Title: Sus scrofa LY6/PLAUR domain containing 4 (LYPD4) [D3K5J4]

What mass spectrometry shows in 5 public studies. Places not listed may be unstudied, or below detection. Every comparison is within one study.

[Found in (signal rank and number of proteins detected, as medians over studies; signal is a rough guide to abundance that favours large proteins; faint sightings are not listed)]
* sperm | no. 170 of 1700 (1 study)
* sperm | no. 180 of 1500 (2 studies, 130 to 220)

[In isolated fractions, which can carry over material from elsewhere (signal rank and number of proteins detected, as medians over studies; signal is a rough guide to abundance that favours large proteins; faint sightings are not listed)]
* seminal plasma, extracellular vesicles | no. 210 of 1400 (2 studies, 210 to 220)